# 2-Oxoisocaproic acid

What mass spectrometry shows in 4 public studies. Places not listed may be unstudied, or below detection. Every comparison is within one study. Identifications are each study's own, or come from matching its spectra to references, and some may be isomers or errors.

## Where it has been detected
cultured cells (Haemophilus influenzae) [1 study]
blood plasma (Homo sapiens) [1 study]
blood serum (Homo sapiens) [1 study]
CD8+ T cells (Mus musculus) [1 study]

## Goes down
G6pd knockout vs G6pd control — activated splenic naive CD8+ T cells from male C57BL/6J mice, cultured with anti-CD3, anti-CD28 and IL-2 for 24 h — 5.1x (n=3)